## Helicobacter pylori ribH (6,7-dimethyl-8-ribityllumazine synthase) [A0AAD1DAF0]

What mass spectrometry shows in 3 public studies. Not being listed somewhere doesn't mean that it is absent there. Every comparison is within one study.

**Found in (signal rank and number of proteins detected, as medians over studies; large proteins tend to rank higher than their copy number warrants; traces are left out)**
- cultured cells; rank 240 of 1100 (3 studies, 140 to 590)

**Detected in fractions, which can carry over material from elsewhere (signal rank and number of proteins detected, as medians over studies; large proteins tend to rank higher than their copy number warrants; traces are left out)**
- cultured cells, shaving supernatant; rank 55 of 800 (1 study)

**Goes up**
- Helicobacter pylori ATCC 43504 cultures; luteolin (32 ug/ml, 24 h) vs DMSO: 1.9-fold (n=3)